## Proteins in plasma extracellular vesicles of saline-treated control mice (Mus musculus) (1 to 254 of 1526)

Extracellular vesicles were isolated from the blood plasma of mice that received two saline injections. These animals are the control arm of a study on western diamondback rattlesnake (Crotalus atrox) venom exposure and its neutralization by antivenom. Vesicle preparations from plasma typically carry along lipoproteins and abundant plasma proteins, and platelets are a major source of circulating vesicles.

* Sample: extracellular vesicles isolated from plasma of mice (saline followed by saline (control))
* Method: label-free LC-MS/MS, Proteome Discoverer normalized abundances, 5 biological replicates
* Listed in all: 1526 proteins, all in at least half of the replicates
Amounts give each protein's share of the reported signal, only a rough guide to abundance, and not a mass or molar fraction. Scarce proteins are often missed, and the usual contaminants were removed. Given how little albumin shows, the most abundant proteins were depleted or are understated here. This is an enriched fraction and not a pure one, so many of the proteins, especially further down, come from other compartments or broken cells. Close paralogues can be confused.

| rank | symbol | protein | amount (%) | known location |
| --- | --- | --- | --- | --- |
| 1 | Apoe | Apolipoprotein E | 10 | secreted and extracellular space |
| 2 | Hrg | Histidine-rich glycoprotein | 10 | secreted |
| 3 | Hba | Hemoglobin subunit alpha | 7.6 |  |
| 4 | Hbb-b2 | Hemoglobin subunit beta-2 | 6.3 |  |
| 5 | Apoa1 | Apolipoprotein A-I | 4.8 | secreted |
| 6 | Apob | Apolipoprotein B-100 | 4.2 | cytoplasm and secreted |
| 7 | Gapdh | Glyceraldehyde-3-phosphate dehydrogenase | 3 |  |
| 8 | Hbb-b1 | Hemoglobin subunit beta-1 | 2.1 |  |
| 9 | C3 | Complement C3 | 2.1 | secreted and cell surface |
| 10 | Kng1 | Bradykinin | 2.1 |  |
| 11 | Eef1a1 | Elongation factor 1-alpha 1 | 1.6 | cytoplasm and nucleus |
| 12 | Cfhr4 | Complement factor H-related 4 | 1.5 |  |
| 13 | Gm20547 | C3/C5 convertase | 1.5 |  |
| 14 | Fgb | Fibrinogen beta chain | 1.3 | secreted |
| 15 | Pf4 | Platelet factor 4 | 1.2 | secreted |
| 16 | Serpina3n | Serine protease inhibitor A3N | 1.1 | secreted |
| 17 | Saa4 | Serum amyloid A-4 protein | 1 | secreted |
| 18 | Sh3kbp1 | SH3 domain-containing kinase-binding protein 1 | 0.85 | cytoplasm and cytoskeleton |
| 19 | Ran | GTP-binding nuclear protein Ran | 0.81 | nucleus and cytoplasm |
| 20 | Apoa4 | Apolipoprotein A-IV | 0.73 | secreted |
| 21 | Apoc1 | Apolipoprotein C-I | 0.71 | secreted |
| 22 | Prg4 | Proteoglycan 4 | 0.69 |  |
| 23 | Ppbp | Chemokine subfamily B Cys-X-Cys | 0.69 |  |
| 24 | Cfh | Complement factor H | 0.66 | secreted |
| 25 | Fga | Fibrinogen alpha chain | 0.57 | secreted |
| 26 | Fgg | Fibrinogen gamma chain | 0.51 |  |
| 27 | F5 | Coagulation factor V | 0.51 | secreted |
| 28 | Slc25a4 | ADP/ATP translocase 1 | 0.48 | mitochondrion and membrane |
| 29 | Plg | Plasminogen | 0.45 | secreted |
| 30 | Fn1 | Fibronectin | 0.43 |  |
| 31 | Eif5 | Eukaryotic translation initiation factor 5 | 0.41 | cytoplasm |
| 32 | Gpx4 | Phospholipid hydroperoxide glutathione peroxidase GPX4 | 0.41 | mitochondrion and cytoplasm |
| 33 | Clec3b | C-type lectin domain family 3, member b | 0.39 |  |
| 34 | Serpinf1 | Pigment epithelium-derived factor | 0.39 | secreted and melanosome |
| 35 | Selenop | Selenoprotein P | 0.38 | secreted |
| 36 | Thbs1 | Thrombospondin-1 | 0.38 | secreted and cell surface |
| 37 | Itih4 | Inter alpha-trypsin inhibitor, heavy chain 4 | 0.37 |  |
| 38 | Pa2g4 | Proliferation-associated protein 2G4 | 0.36 | cytoplasm and nucleus |
| 39 | Apoh | Beta-2-glycoprotein 1 | 0.35 | secreted |
| 40 | Eef2 | Elongation factor 2 | 0.34 | cytoplasm and nucleus |
| 41 | Rsu1 | Ras suppressor protein 1 | 0.34 |  |
| 42 | Rac1 | Ras-related C3 botulinum toxin substrate 1 | 0.33 | cell membrane and melanosome |
| 43 | F2 | Prothrombin | 0.32 |  |
| 44 | F12 | Coagulation factor XII | 0.3 | secreted |
| 45 | Ifi47 | GTP-binding protein | 0.29 |  |
| 46 | Sub1 | Activated RNA polymerase II transcriptional coactivator p15 | 0.28 | nucleus |
| 47 | Klkb1 | Plasma kallikrein | 0.28 | secreted |
| 48 | Itih1 | Inter-alpha-trypsin inhibitor heavy chain H1 | 0.27 | secreted |
| 49 | Cfhr1 | Complement factor H-related 1 | 0.26 |  |
| 50 | Yars | Tyrosine--tRNA ligase | 0.26 |  |
| 51 | Stip1 | Stress-induced-phosphoprotein 1 | 0.24 | cytoplasm and nucleus |
| 52 | Ttn | Titin | 0.24 | cytoplasm and nucleus |
| 53 | Alb | Albumin | 0.24 | secreted |
| 54 | Ltf | Lactotransferrin | 0.23 | secreted and cytoplasmic granule |
| 55 | Hnrnpk | Heterogeneous nuclear ribonucleoprotein K | 0.23 |  |
| 56 | Ighg2b | Immunoglobulin heavy constant gamma 2B | 0.22 | cell membrane and secreted |
| 57 | F11 | Coagulation factor XI | 0.21 | secreted |
| 58 | Mapre1 | Microtubule-associated protein RP/EB family member 1 | 0.21 | cytoplasm and cytoskeleton |
| 59 | Lbp | Lipopolysaccharide-binding protein | 0.21 | secreted and cytoplasmic granule membrane |
| 60 | Cyp2a12 | Cytochrome P450 2A12 | 0.2 | endoplasmic reticulum and microsome membrane |
| 61 | Plek | Pleckstrin | 0.2 |  |
| 62 | Timp3 | Metalloproteinase inhibitor 3 | 0.19 | secreted and extracellular space |
| 63 | Eno1 | Alpha-enolase | 0.17 | cytoplasm and cell membrane |
| 64 | Cars1 | Cysteine--tRNA ligase, cytoplasmic | 0.17 | cytoplasm |
| 65 | Ahnak | AHNAK nucleoprotein (desmoyokin) | 0.17 |  |
| 66 | Syncrip | Heterogeneous nuclear ribonucleoprotein Q | 0.17 |  |
| 67 | Dnm2 | Dynamin-2 | 0.17 | cytoplasm and cytoskeleton |
| 68 | Msn | Moesin | 0.17 | cell membrane and cytoplasm |
| 69 | Igf1 | Insulin-like growth factor 1 | 0.16 | secreted |
| 70 | Ecm1 | Extracellular matrix protein 1 | 0.16 | secreted and extracellular space |
| 71 | Fermt3 | Fermitin family homolog 3 | 0.16 | cell projection and podosome |
| 72 | Tln1 | Talin-1 | 0.16 | cell projection and ruffle membrane |
| 73 | Vtn | Vitronectin | 0.16 | secreted and extracellular space |
| 74 | Slc4a1 | Band 3 anion transport protein | 0.15 | cell membrane and basolateral cell membrane |
| 75 | Cfl1 | Cofilin-1 | 0.15 | nucleus and cytoplasm |
| 76 | Ass1 | Argininosuccinate synthase | 0.15 | cytoplasm and cytosol |
| 77 | Serpine2 | Glia-derived nexin | 0.15 | secreted and extracellular space |
| 78 | Cast | Calpastatin | 0.15 |  |
| 79 | Ola1 | Obg-like ATPase 1 | 0.15 | cytoplasm and nucleus |
| 80 | Igfbp3 | Insulin-like growth factor-binding protein 3 | 0.15 | secreted |
| 81 | Eif3j1 | Eukaryotic translation initiation factor 3 subunit J-A | 0.15 | cytoplasm |
| 82 | Spta1 | Spectrin alpha chain, erythrocytic 1 | 0.14 | cytoplasm and cytoskeleton |
| 83 | Apoa2 | Apolipoprotein A-II | 0.13 | secreted |
| 84 | Lipc | Hepatic triacylglycerol lipase | 0.13 | secreted |
| 85 | Sbds | Ribosome maturation protein SBDS | 0.13 | cytoplasm and nucleus |
| 86 | Dstn | Destrin | 0.13 |  |
| 87 | Psme1 | Proteasome activator complex subunit 1 | 0.13 |  |
| 88 | Eif4b | Eukaryotic translation initiation factor 4B | 0.13 |  |
| 89 | Ppib | Peptidyl-prolyl cis-trans isomerase B | 0.13 | endoplasmic reticulum and melanosome |
| 90 | Stard10 | START domain-containing protein 10 | 0.13 | cell projection and cilium |
| 91 | Ecpas | Proteasome adapter and scaffold protein ECM29 | 0.13 | endoplasmic reticulum and endosome |
| 92 | Gtpbp1 | GTP-binding protein 1 | 0.13 | cytoplasm |
| 93 | Lasp1 | LIM and SH3 domain protein 1 | 0.13 | cytoplasm and cell cortex |
| 94 | Apoa5 | Apolipoprotein A-V | 0.12 | secreted and early endosome |
| 95 | Dnajb4 | DnaJ homolog subfamily B member 4 | 0.12 | cytoplasm and cell membrane |
| 96 | Pdia3 | Protein disulfide-isomerase A3 | 0.11 | endoplasmic reticulum and melanosome |
| 97 | Igfbp2 | Insulin-like growth factor-binding protein 2 | 0.11 | secreted |
| 98 | Serpina1a | Alpha-1-antitrypsin 1-1 | 0.11 | secreted |
| 99 | Akr1c6 | Estradiol 17 beta-dehydrogenase 5 | 0.11 |  |
| 100 | Xpo7 | Exportin-7 | 0.11 |  |
| 101 | Crip1 | Cysteine-rich protein 1 | 0.11 |  |
| 102 | Cap1 | Adenylyl cyclase-associated protein 1 | 0.1 | cell membrane |
| 103 | Tnnt2 | Troponin T, cardiac muscle | 0.1 |  |
| 104 | Xpo1 | Exportin-1 | 0.1 | cytoplasm and nucleus |
| 105 | Crip2 | Cysteine-rich protein 2 | 0.1 |  |
| 106 | Prps1l3 | Ribose-phosphate diphosphokinase | 0.1 |  |
| 107 | Fhl1 | Four and a half LIM domains protein 1 | 0.099 |  |
| 108 | Eif2s3x | Eukaryotic translation initiation factor 2 subunit 3, X-linked | 0.096 | cytoplasm and cytosol |
| 109 | Cd9 | CD9 antigen | 0.094 | cell membrane and membrane |
| 110 | Eif5a | Eukaryotic translation initiation factor 5A-1 | 0.093 | cytoplasm and nucleus |
| 111 | C4b | Complement C4-B | 0.091 | secreted and cell surface |
| 112 | Dnaja4 | DnaJ homolog subfamily A member 4 | 0.09 | membrane |
| 113 | Ckm | Creatine kinase M-type | 0.09 | cytoplasm |
| 114 | Serpinc1 | Antithrombin-III | 0.087 | secreted and extracellular space |
| 115 | Mcts1 | Malignant T-cell-amplified sequence 1 | 0.085 | cytoplasm |
| 116 | Eif1ax | Eukaryotic translation initiation factor 1A, X-chromosomal | 0.085 | cytoplasm |
| 117 | Igfbp4 | Insulin-like growth factor-binding protein 4 | 0.084 | secreted |
| 118 | Clu | Clusterin | 0.084 | secreted and nucleus |
| 119 | Taok3 | Serine/threonine-protein kinase TAO3 | 0.083 | cytoplasm and cell membrane |
| 120 | Mst1 | Hepatocyte growth factor-like protein | 0.083 | secreted |
| 121 | Pip4k2a | Phosphatidylinositol 5-phosphate 4-kinase type-2 alpha | 0.083 | cell membrane and nucleus |
| 122 | Man1a1 | Mannosyl-oligosaccharide 1,2-alpha-mannosidase IA | 0.083 | Golgi |
| 123 | Hmgb1 | High mobility group protein B1 | 0.079 | nucleus and cytoplasm |
| 124 | Igfbp5 | Insulin-like growth factor-binding protein 5 | 0.078 | secreted and cytoplasm |
| 125 | Eif2s1 | Eukaryotic translation initiation factor 2 subunit 1 | 0.076 | cytoplasm and stress granule |
| 126 | Fubp1 | Far upstream element-binding protein 1 | 0.076 |  |
| 127 | C1qa | Complement C1q subcomponent subunit A | 0.076 | secreted and cell surface |
| 128 | Nars1 | Asparagine--tRNA ligase, cytoplasmic | 0.076 | cytoplasm |
| 129 | Cpb2 | Carboxypeptidase B2 | 0.075 | secreted |
| 130 | Metap2 | Methionine aminopeptidase 2 | 0.074 |  |
| 131 | Habp2 | Hyaluronan-binding protein 2 | 0.074 |  |
| 132 | Dnajb1 | DnaJ homolog subfamily B member 1 | 0.074 | cytoplasm and nucleus |
| 133 | Mthfd1 | C-1-tetrahydrofolate synthase, cytoplasmic | 0.073 | cytoplasm |
| 134 | Eno3 | Beta-enolase | 0.073 | cytoplasm |
| 135 | Rps5 | Small ribosomal subunit protein uS7 | 0.07 | cytoplasm and nucleus |
| 136 | Denr | Density-regulated protein | 0.07 | cytoplasm |
| 137 | P03987 | Ig gamma-3 chain C region | 0.069 | cell membrane and secreted |
| 138 | Ighg | Ig gamma-2A chain C region, A allele | 0.069 |  |
| 139 | Pabpc1 | Polyadenylate-binding protein 1 | 0.068 | cytoplasm and stress granule |
| 140 | Dpp4 | Dipeptidyl peptidase 4 | 0.068 | secreted and cell membrane |
| 141 | Itih2 | Inter-alpha-trypsin inhibitor heavy chain H2 | 0.067 | secreted |
| 142 | Ldha | L-lactate dehydrogenase | 0.067 |  |
| 143 | Prdx1 | Peroxiredoxin-1 | 0.067 | cytoplasm |
| 144 | Eef1a2 | Elongation factor 1-alpha 2 | 0.067 | endoplasmic reticulum |
| 145 | Mark3 | MAP/microtubule affinity-regulating kinase 3 | 0.066 | cell membrane and cell projection |
| 146 | Hnrnpa3 | Heterogeneous nuclear ribonucleoprotein A3 | 0.066 | nucleus |
| 147 | Pygm | Glycogen phosphorylase, muscle form | 0.066 |  |
| 148 | Ighm | Immunoglobulin heavy constant mu | 0.065 | secreted and cell membrane |
| 149 | Tcea1 | Transcription elongation factor A protein 1 | 0.064 | nucleus |
| 150 | Mpp1 | 55 kDa erythrocyte membrane protein | 0.062 | cell membrane and cell projection |
| 151 | Mmrn1 | Multimerin-1 | 0.062 | secreted |
| 152 | Cand1 | Cullin-associated NEDD8-dissociated protein 1 | 0.061 | cytoplasm and nucleus |
| 153 | Ggps1 | Geranylgeranyl pyrophosphate synthase | 0.06 | cytoplasm and perinuclear region |
| 154 | Aldh1a1 | Aldehyde dehydrogenase 1A1 | 0.06 | cytoplasm and cytosol |
| 155 | Csrp3 | Cysteine and glycine-rich protein 3 | 0.06 | nucleus and cytoplasm |
| 156 | Vars1 | Valine--tRNA ligase | 0.059 |  |
| 157 | Aspn | Asporin | 0.059 | secreted and extracellular space |
| 158 | Serping1 | Plasma protease C1 inhibitor | 0.058 | secreted |
| 159 | Rhoa | Transforming protein RhoA | 0.058 | cell membrane and cytoplasm |
| 160 | Sptb | Spectrin beta chain | 0.057 |  |
| 161 | Eif2s2 | Eukaryotic translation initiation factor 2 subunit 2 | 0.057 | cytoplasm and cytosol |
| 162 | Cfi | Complement factor I | 0.057 | secreted and extracellular space |
| 163 | Pcolce | Procollagen C-endopeptidase enhancer 1 | 0.057 | secreted |
| 164 | Csrp1 | Cysteine and glycine-rich protein 1 | 0.055 | nucleus |
| 165 | Usp14 | Ubiquitin carboxyl-terminal hydrolase 14 | 0.055 | cytoplasm and cell membrane |
| 166 | Anxa2 | Annexin A2 | 0.055 | secreted and extracellular space |
| 167 | Ezr | Ezrin | 0.055 | apical cell membrane and cell projection |
| 168 | Tgfbi | Transforming growth factor-beta-induced protein ig-h3 | 0.054 | secreted and extracellular space |
| 169 | Nsf | Vesicle-fusing ATPase | 0.053 | cytoplasm |
| 170 | Rps3a | Small ribosomal subunit protein eS1 | 0.051 | cytoplasm and nucleus |
| 171 | Pacsin2 | Protein kinase C and casein kinase substrate in neurons protein 2 | 0.051 | cytoplasm and cytoskeleton |
| 172 | C1qb | Complement C1q subcomponent subunit B | 0.05 | secreted and cell surface |
| 173 | Iqgap1 | Ras GTPase-activating-like protein IQGAP1 | 0.049 | cell membrane and nucleus |
| 174 | Robo1 | Roundabout homolog 1 | 0.049 | cell membrane and cell projection |
| 175 | Chmp1b2 | Charged multivesicular body protein 1B2 | 0.047 | cytoplasm and cytosol |
| 176 | Myh9 | Myosin-9 | 0.047 | cytoplasm and cytoskeleton |
| 177 | Fkbp3 | Peptidyl-prolyl cis-trans isomerase FKBP3 | 0.047 | nucleus |
| 178 | Chmp4b | Charged multivesicular body protein 4b | 0.046 | cytoplasm and cytosol |
| 179 | Saa3 | Serum amyloid A-3 protein | 0.046 | secreted |
| 180 | Eef1g | Elongation factor 1-gamma | 0.045 |  |
| 181 | Actb | Actin, cytoplasmic 1 | 0.045 | cytoplasm and cytoskeleton |
| 182 | Diaph1 | Protein diaphanous homolog 1 | 0.045 | cell membrane and cell projection |
| 183 | Igfals | Insulin-like growth factor-binding protein complex acid labile subunit | 0.044 | secreted and extracellular space |
| 184 | Ncl | Nucleolin | 0.044 | nucleus and nucleolus |
| 185 | Dnaja2 | DnaJ homolog subfamily A member 2 | 0.043 | membrane |
| 186 | Rab8a | Ras-related protein Rab-8A | 0.043 | cell membrane and Golgi |
| 187 | Epb41 | Protein 4.1 | 0.042 | nucleus and cytoplasm |
| 188 | Eif5b | Eukaryotic translation initiation factor 5B | 0.042 | cytoplasm |
| 189 | Arf1 | ADP-ribosylation factor 1 | 0.042 | Golgi and synapse |
| 190 | Cat | Catalase | 0.042 | peroxisome |
| 191 | Rasgrp2 | RAS guanyl-releasing protein 2 | 0.042 | cytoplasm and cytosol |
| 192 | Ehd4 | EH domain-containing protein 4 | 0.042 | early endosome membrane and recycling endosome membrane |
| 193 | Focad | Focadhesin | 0.041 | cell junction and focal adhesion |
| 194 | Wars1 | Tryptophan--tRNA ligase, cytoplasmic | 0.041 | cytoplasm |
| 195 | Lyz1 | Lysozyme C-1 | 0.041 | secreted |
| 196 | Rarres2 | Chemerin | 0.041 |  |
| 197 | Gsn | Gelsolin | 0.041 | cytoplasm and cytoskeleton |
| 198 | Ahsg | Alpha-2-HS-glycoprotein | 0.041 | secreted |
| 199 | Naca | Nascent polypeptide-associated complex subunit alpha, muscle-specific form | 0.04 | cytoplasm and nucleus |
| 200 | Gspt1 | Eukaryotic peptide chain release factor GTP-binding subunit ERF3A | 0.04 |  |
| 201 | Ehd1 | EH domain-containing protein 1 | 0.04 | recycling endosome membrane and early endosome membrane |
| 202 | Ago2 | Protein argonaute-2 | 0.039 | cytoplasm and p-body |
| 203 | Kif2a | Kinesin-like protein KIF2A | 0.039 | cytoplasm and cytoskeleton |
| 204 | Abce1 | ATP-binding cassette sub-family E member 1 | 0.039 | cytoplasm and mitochondrion |
| 205 | Tars1 | Threonine--tRNA ligase 1, cytoplasmic | 0.039 | cytoplasm |
| 206 | Rap1a | Ras-related protein Rap-1A | 0.039 | cell membrane and cell junction |
| 207 | Oxsr1 | Serine/threonine-protein kinase OSR1 | 0.038 | cytoplasm |
| 208 | Pkm | Pyruvate kinase PKM | 0.038 | cytoplasm and nucleus |
| 209 | Txn | Thioredoxin | 0.038 | nucleus and cytoplasm |
| 210 | Ptbp1 | Polypyrimidine tract-binding protein 1 | 0.038 |  |
| 211 | S100a9 | Protein S100-A9 | 0.037 | secreted and cytoplasm |
| 212 | Cpn1 | Carboxypeptidase N catalytic chain | 0.037 | secreted and extracellular space |
| 213 | Hnrnpu | Heterogeneous nuclear ribonucleoprotein U | 0.037 | nucleus and chromosome |
| 214 | Ipo5 | Importin-5 | 0.037 | cytoplasm and nucleus |
| 215 | Rps4x | Small ribosomal subunit protein eS4 | 0.036 | cytoplasm and nucleus |
| 216 | Hspd1 | 60 kDa heat shock protein, mitochondrial | 0.036 | mitochondrion |
| 217 | Pafah1b1 | Platelet-activating factor acetylhydrolase IB subunit beta | 0.036 | cytoplasm and cytoskeleton |
| 218 | Eefsec | Selenocysteine-specific elongation factor | 0.035 | cytoplasm and nucleus |
| 219 | Igkc | Immunoglobulin kappa constant | 0.035 |  |
| 220 | Rhog | Rho-related GTP-binding protein RhoG | 0.034 | cell membrane |
| 221 | Tf | Serotransferrin | 0.034 | secreted |
| 222 | Ube2o | (E3-independent) E2 ubiquitin-conjugating enzyme UBE2O | 0.034 | cytoplasm and nucleus |
| 223 | Mybpc1 | Myosin-binding protein C, slow-type | 0.034 |  |
| 224 | F13a1 | Coagulation factor XIII A chain | 0.034 | cytoplasm and secreted |
| 225 | Ddx3x | ATP-dependent RNA helicase DDX3X | 0.034 | cell membrane and nucleus |
| 226 | Antxr2 | Anthrax toxin receptor 2 | 0.034 | membrane |
| 227 | Cul2 | Cullin-2 | 0.033 | nucleus |
| 228 | Hp | Haptoglobin | 0.033 | secreted |
| 229 | Ranbp1 | Ran-specific GTPase-activating protein | 0.033 |  |
| 230 | Tfrc | Transferrin receptor protein 1 | 0.033 | cell membrane and melanosome |
| 231 | Cse1l | Exportin-2 | 0.032 | cytoplasm and nucleus |
| 232 | Aldh9a1 | 4-trimethylaminobutyraldehyde dehydrogenase | 0.032 | cytoplasm and cytosol |
| 233 | Ank1 | Ank1 protein | 0.031 |  |
| 234 | Col6a3 | Collagen, type VI, alpha 3 | 0.031 |  |
| 235 | Kars1 | Lysine--tRNA ligase | 0.031 | cytoplasm and cytosol |
| 236 | Lims1 | LIM and senescent cell antigen-like-containing domain protein 1 | 0.031 | cell junction and focal adhesion |
| 237 | Masp2 | Mannan-binding lectin serine protease 2 | 0.031 | secreted |
| 238 | Tbc1d4 | TBC1 domain family member 4 | 0.031 | cytoplasm |
| 239 | Hmgb2 | High mobility group protein B2 | 0.031 | nucleus and chromosome |
| 240 | Tnni2 | Troponin I, fast skeletal muscle | 0.03 |  |
| 241 | Ilk | Scaffold protein ILK | 0.03 | cell junction and focal adhesion |
| 242 | Ptpn6 | Tyrosine-protein phosphatase non-receptor type 6 | 0.03 | cytoplasm and nucleus |
| 243 | Chordc1 | Cysteine and histidine-rich domain-containing protein 1 | 0.03 |  |
| 244 | Csnk1a1 | Casein kinase I isoform alpha | 0.03 |  |
| 245 | Cacybp | Calcyclin-binding protein | 0.03 | nucleus and cytoplasm |
| 246 | Mug1 | Murinoglobulin-1 | 0.03 | secreted |
| 247 | Pfkm | ATP-dependent 6-phosphofructokinase, muscle type | 0.03 | cytoplasm and cell projection |
| 248 | Eif4g1 | Eukaryotic translation initiation factor 4 gamma 1 | 0.029 | cytoplasm and nucleus |
| 249 | Sost | Sclerostin | 0.029 | secreted and extracellular space |
| 250 | Lancl2 | LanC-like protein 2 | 0.029 |  |
| 251 | Eprs1 | Bifunctional glutamate/proline--tRNA ligase | 0.029 | cytoplasm and cytosol |
| 252 | Mtarc2 | Mitochondrial amidoxime reducing component 2 | 0.028 | mitochondrion and peroxisome |
| 253 | Hnrnpm | Heterogeneous nuclear ribonucleoprotein M | 0.028 | nucleus |
| 254 | Rps27a | Ubiquitin-ribosomal protein eS31 fusion protein | 0.028 | cytoplasm and nucleus |

Apolipoproteins (ApoE, ApoA-I, ApoB-100, ApoA-IV, ApoC-I) rank near the top, consistent with lipoprotein particles co-isolating with vesicles of similar size and density. Complement, coagulation and kallikrein–kinin proteins (C3, factor H, fibrinogen chains, factor V, prothrombin, factor XII, kininogen, plasma kallikrein) and platelet-derived proteins such as platelet factor 4, Ppbp and thrombospondin-1 are also prominent. The high hemoglobin signal may reflect contaminating red cells or hemolysis during blood handling, as well as red-cell-derived vesicles.